# DNaJ domain (Prokaryotic heat shock protein) (dnj-28) in Caenorhabditis elegans [Q9N3E0]

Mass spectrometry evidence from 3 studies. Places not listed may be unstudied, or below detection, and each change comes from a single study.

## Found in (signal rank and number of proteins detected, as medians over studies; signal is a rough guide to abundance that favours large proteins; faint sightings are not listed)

  whole animal	no. 4000 of 6000 (1 study)

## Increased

  cisplatin (300 ug/ml, 6 h) vs untreated, in 1-day-old adult Caenorhabditis elegans wild-type worms: 1.4x (n=4)

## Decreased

  UV-B (60 mJ/cm2, 6 h) vs mock treatment, in whole L1 larvae of Caenorhabditis elegans (wild type N2): 3.3x (n=5)
  UV-B (60 mJ/cm2, 6 h) vs mock treatment, in whole L1 larvae of Caenorhabditis elegans lin-52(n771) mutants: 2.3x (n=5)